# KBTBD6 (Kelch repeat and BTB domain-containing protein 6), Homo sapiens

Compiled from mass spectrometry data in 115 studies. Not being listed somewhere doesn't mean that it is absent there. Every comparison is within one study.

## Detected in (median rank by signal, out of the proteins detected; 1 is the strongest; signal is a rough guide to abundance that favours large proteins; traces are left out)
* soleus muscle: #1200 of 5800 (1 study)
* dentate gyrus: #1600 of 4900 (1 study)
* UM-UC-3 cells: #1600 of 5200 (1 study)
* appendix: #1000 of 2000 (1 study)
* iPSC-derived cortical neurons: #2100 of 4600 (1 study)
* cerebral organoids: #2900 of 7500 (3 studies, 2800 to 5100)
* cortical plate: #1800 of 2600 (1 study)
* Purkinje cells: #2100 of 3400 (1 study)
* WM239A cells: #3000 of 7100 (1 study)
* brain organoids (Homo sapiens with Oropouche virus): #2600 of 5200 (1 study)
* HEK293 Flp-In cells: #3500 of 8400 (1 study)
* D283 Med cells: #3800 of 9600 (1 study)
* iPSC-derived dopaminergic neurons: #3800 of 8800 (1 study)
* Flp-In 293 cells: #3600 of 7700 (1 study)
* Flp-In T-REx 293 cells: #3800 of 8300 (1 study)
* medulloblastoma tumor: #3800 of 8300 (1 study)
* HEK293T cells: #3500 of 6700 (8 studies, middle half 3000 to 4100)
* cortical organoids: #3100 of 5500 (2 studies, 2900 to 3400)
* iPSC-derived neuronal cells: #3800 of 7600 (1 study)
* SK-N-BE(2) cells: #3900 of 7600 (1 study)
* iPSC-derived neurons: #3700 of 6900 (3 studies, 2700 to 4200)
* HepG2 cells: #4000 of 7700 (3 studies, 3400 to 5200)
* 22Rv1 cells: #3600 of 6300 (2 studies, 3100 to 4100)
* cervical squamous cell carcinoma cells: #3700 of 6300 (1 study)
* LNCaP cells: #3700 of 6400 (2 studies, 3600 to 3800)
* HEK293 cells: #4000 of 7100 (11 studies, middle half 2800 to 4600)
* differentiated neural progenitor cells: #3700 of 5900 (1 study)
* BE(2)-C cells: #4200 of 7400 (1 study)
* LS180 cells: #5100 of 11000 (1 study)
* medulloblastoma: #4300 of 7700 (2 studies, 3800 to 4900)
* HAP1 cells: #4400 of 7800 (2 studies, 4300 to 4600)
* white matter: #4200 of 6900 (1 study)
* NB1 cells: #4100 of 6700 (1 study)
* SaOS-2 cells: #4300 of 7000 (1 study)
* K029A cells: #4200 of 6600 (1 study)
* MCF-7 cells: #4600 of 7800 (5 studies, 4000 to 6200)
* iPSC-derived neural cells: #4700 of 8300 (1 study)
* T-REx-293 cells: #5000 of 8900 (1 study)
* GAMG cells: #4300 of 6600 (1 study)
* induced pluripotent stem cells: #4700 of 8000 (4 studies, 4500 to 4800)
* HT-29 cells: #4600 of 7500 (1 study)
* KM12 cells: #4400 of 6700 (1 study)
* pancreatic islets: #4500 of 6900 (1 study)
* MIA PaCa-2 cells: #4600 of 7000 (1 study)
* HCT116 cells: #5000 of 8300 (2 studies, 3900 to 6200)
* glioma stem cells: #4800 of 7000 (1 study)
* neural progenitor cells: #4900 of 7500 (2 studies, 4600 to 5300)
* Merkel cell carcinoma xenograft tumor (Homo sapiens with Mus musculus): #5900 of 11000 (1 study)
* prostate cancer cells: #5700 of 9600 (1 study)
* prefrontal cortex: #5400 of 8500 (1 study)
* iPSC-derived astrocytes (Homo sapiens with JC polyomavirus): #5000 of 7600 (1 study)
* GSC456 glioblastoma stem cells: #4900 of 7000 (1 study)
* SUM159PT cells: #5000 of 7200 (1 study)
* RKO cells: #5000 of 7300 (1 study)
* HMC3 cells: #5600 of 8200 (1 study)
* iPSC-derived cardiomyocytes: #6900 of 11000 (1 study)
* Huh7 cells: #7400 of 11000 (1 study)
* 1321N1 cells: #7600 of 11000 (1 study)

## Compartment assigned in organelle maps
* cytosol: Flp-In 293 cells, HEK293 cells
* nucleus: NCI-H2009 cells
* nucleosol: HCC827 cells

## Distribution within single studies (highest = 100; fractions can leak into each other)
* LCC2 cells 100, SK-BR-3 cells 46, HCC1569 cells 36, HCC1954 cells 35, down to HCC1187 cells 26
* TANOUE cells 100, Jurkat cells 41, 697 cells 35, MN-60 cells 34, down to COG-LL-356h cells 12
* HEK293T cells 100, HCT116 cells 84, RPE1 cells 50, U2OS cells 44

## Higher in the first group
* human A549 cells; influenza A virus infection (18 h) vs mock: 1.6-fold (n=3)
* 10-week cortical organoids differentiated from human induced pluripotent stem cells vs human induced pluripotent stem cells (UCLiOO017-A-1 line); cortical organoids (IDMA medium) vs undifferentiated iPSCs: 3.2-fold (n=3)
* 10-week cortical organoids differentiated from human induced pluripotent stem cells vs human induced pluripotent stem cells (UCLiOO017-A-1 line); cortical organoids (BrainPhys medium) vs undifferentiated iPSCs: 3.5-fold (n=3)
* human neural stem cells differentiated in culture for 14 days vs human neural stem cells in culture; 14 days of differentiation (PBS) vs undifferentiated: 2-fold (n=3)
* human HCT116 colorectal cancer cells; BRG1 knockout after 8 months vs early time point: 1.3-fold (n=2)
* human HEK293T cells; MLN4924 (2 µM, 24 h) vs DMSO: 1.8-fold (n=3)
* human hiPSC-derived Ngn2-induced neurons vs human hiPSCs; Ngn2-induced neurons (18 days) vs hiPSCs: 2.4-fold (n=2)
* human iPSC-derived cells carrying doxycycline-inducible NGN2, cultured feeder-free; day 7 of neuronal induction vs undifferentiated iPSCs: 1.8-fold (n=3)
* human iPSC-derived cells carrying doxycycline-inducible NGN2, cultured feeder-free; day 14 of neuronal induction vs undifferentiated iPSCs: 2.8-fold (n=3)
* human KOLF2.1J iPSCs differentiated into neurons in culture; day 7 of neuronal differentiation vs undifferentiated iPSCs: 1.6-fold (n=5)
* human KOLF2.1J iPSCs differentiated into neurons in culture; day 10 of neuronal differentiation vs undifferentiated iPSCs: 1.7-fold (n=5)
* human KOLF2.1J iPSCs differentiated into neurons in culture; day 14 of neuronal differentiation vs undifferentiated iPSCs: 2.1-fold (n=5)
* human KOLF2.1J iPSCs differentiated into neurons in culture; day 21 of neuronal differentiation vs undifferentiated iPSCs: 2.4-fold (n=5)
* human KOLF2.1J iPSCs differentiated into neurons in culture; day 28 of neuronal differentiation vs undifferentiated iPSCs: 2.5-fold (n=5)
* human K029A melanoma cells; chronic BRAF-inhibitor resistant vs parental, both DMSO-treated: 1.4-fold (n=3)
* human PANC-1 pancreatic cancer cells; RMC-7977 (168 h) vs DMSO: 2-fold (n=3)
* human PSN1 pancreatic cancer cells; JNJ-64619178 plus indisulam (96 h) vs DMSO: 1.6-fold (n=8)

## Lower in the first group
* human 22Rv1 prostate cancer cells vs human RWPE-1 benign prostate epithelial cells; 22Rv1 prostate cancer cells vs benign RWPE-1 cells, both in MEM: 1.6-fold (n=3)
* human HEK cells with inducible His-tagged SPG7; doxycycline-induced SPG7 E409Q vs uninduced (DMSO): 1.7-fold (n=5)
* human HEK293T cells; TIMMDC1 knockout vs wild type: 1.9-fold (n=3)
* proliferative early-passage human IMR90 lung fibroblasts; Inflachromene (5 days) vs untreated: 1.6-fold (n=3)
* proliferative early-passage human IMR90 lung fibroblasts; DMAG-17 (3 days) vs untreated: 1.7-fold (n=3)
* day-12 induced neurons derived from human H9 embryonic stem cells; FAM134A/B/C, TEX264 and CCPG1 quintuple knockout vs wild type: 1.4-fold (n=3)
* human LNCaP cells grown in charcoal-stripped serum medium; 10 nM R1881 vs ethanol vehicle: 1.7-fold (n=3)
* human LNCaP cells; compound T (48 h) vs DMSO: 1.6-fold (n=3)
* human MCF7 breast cancer cells; long-term estrogen-deprived (LTED) cells in their own estrogen-free medium vs parental cells in normal medium: 1.9-fold (n=3)
* human MCF7 breast cancer cells; long-term estrogen deprivation vs parental regular medium: 1.8-fold (n=3)
* human MDA-MB-231 breast cancer cells; palbociclib (7 days) vs DMSO, in serum-containing medium: 1.6-fold (n=2)
* human MDA-MB-231 breast cancer cells; palbociclib (7 days) vs DMSO, serum-free medium for the last 24 h: 1.5-fold (n=3)
* human ReNcell neural stem cells differentiated into neurons; day 18 vs day 0 of neuronal induction, 2D culture: 1.9-fold (n=2)
* in vitro differentiated human SGBS adipocytes; 10 µM TBBPA vs DMSO (8 days): 1.8-fold (n=4)
* human SH-SY5Y neuroblastoma cells; differentiation for 10 days vs undifferentiated, wild type: 1.7-fold (n=3)
* human SW620 colorectal adenocarcinoma cells vs human SW480 colorectal adenocarcinoma cells; SW620 vs SW480 cells: 1.5-fold (n=3)
* human U251 glioblastoma cells under continuous temozolomide treatment; temozolomide for 6 days vs untreated: 1.5-fold (n=5)

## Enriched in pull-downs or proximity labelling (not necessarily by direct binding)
* anti-FLAG pull-downs from human BT-16 atypical teratoid rhabdoid tumor cells; 3xFLAG-AMBRA1 pull-down vs 3xFLAG alone, both with pevonedistat: 2.2-fold (n=5)
* anti-FLAG pull-downs from human CHLA-266 atypical teratoid rhabdoid tumor cells; 3xFLAG-AMBRA1 pull-down vs 3xFLAG alone, both with pevonedistat: 3.5-fold (n=5)
* streptavidin pull-downs of biotinylated proteins from human cells with doxycycline-inducible TurboID fusions; RAF1 catalytic domain-TurboID vs GFP-TurboID, both in full medium: 4.7-fold (n=3)
* streptavidin pull-downs of biotinylated proteins from human cells with doxycycline-inducible TurboID fusions; RAF1 catalytic domain-TurboID vs GFP-TurboID, both serum starved for 20 h: 2.8-fold (n=3)
* proximity-labelled proteins in human Flp-In T-REx 293 UPF3B knockout cells; TurboID-UPF3B wild type vs TurboID control: quantified only in UPF3B wild type (n=3)
* anti-HA pull-downs from human HEK293T cells; HA-GABARAP-L2 WT pull-down vs HA-only control: quantified only in GABARAP-L2 WT (n=3)
* anti-HA pull-downs from human HEK293T cells; HA-GABARAP-L2 S87/88A pull-down vs HA-only control: quantified only in S87/88A (n=3)
* anti-HA pull-downs from human HEK293T cells; HA-GABARAP-L2 S87/88D pull-down vs HA-only control: quantified only in S87/88D (n=3)
* anti-FLAG pull-downs from human HEK293T cells; FLAG-GABARAPL1 pull-down vs control: quantified only in GABARAPL1 WT (n=2)
* anti-GFP pull-downs from human MCF-7 cells expressing doxycycline-induced GFP-tagged proteins; GFP-GABARAP pull-down vs GFP-3xFLAG alone: quantified only in GABARAP (n=4)
* anti-GFP pull-downs from human MCF-7 cells expressing doxycycline-induced GFP-tagged proteins; GFP-GABARAPL2 pull-down vs GFP-3xFLAG alone: quantified only in GABARAPL2 (n=4)
* anti-V5 pull-downs from human OVCAR5 ovarian cancer cells; V5-CT45 pull-down vs V5 alone: quantified only in OVCAR5 V5-CT45 (n=3)
* BioID proximity-labelled proteins from human T-REx HEK293 cells; NS5 BioID vs negative control: 16-fold (n=4)

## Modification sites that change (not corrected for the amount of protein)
* S204 and/or S208 phosphorylation (Q86V97): human RPE1 epithelial cells; DYRK1B-SFB overexpression (doxycycline, 36 h) vs DYRK1B control line: 2.2-fold higher (n=2)
* Y195 phosphorylation (Q86V97): human skin-derived mast cells cultured from skin; SCF (30 min) vs untreated: quantified only in SCF 30 min (n=3)
* Y195 phosphorylation (Q86V97): human skin-derived mast cells cultured from foreskin tissue; SCF (30 min) vs untreated: quantified only in SCF 30 min (n=3)